== MANF – ADF-H domain-containing protein in Felis catus ==

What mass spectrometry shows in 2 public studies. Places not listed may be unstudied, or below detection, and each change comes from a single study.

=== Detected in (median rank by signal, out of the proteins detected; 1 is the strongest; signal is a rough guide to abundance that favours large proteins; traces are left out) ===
renal medulla; rank 170 of 2400 (1 study)
renal cortex; rank 200 of 2600 (1 study)
oocytes; rank 250 of 3200 (1 study)